**unc-104 (Kinesin-like protein unc-104), Drosophila melanogaster**

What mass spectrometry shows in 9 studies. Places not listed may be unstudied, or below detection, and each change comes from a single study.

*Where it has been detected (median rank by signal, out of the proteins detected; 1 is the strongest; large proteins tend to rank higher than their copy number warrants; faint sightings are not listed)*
head — rank 1000 of 4600 (4 studies, 540 to 2500)
prepupa — rank 2500 of 6900 (1 study)
S2R+ cells — rank 2100 of 4200 (1 study)
larva — rank 2400 of 5000 (1 study)
testis — rank 3700 of 5700 (1 study)

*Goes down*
salm knockdown vs wild type — indirect flight muscles of adult Drosophila melanogaster — 4.6-fold (n=2)

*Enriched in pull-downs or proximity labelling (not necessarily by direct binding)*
anti-BRP immunoprecipitation vs IgG control — immunoprecipitates from synaptosome preparations of adult Drosophila melanogaster heads — 6.7-fold (n=4)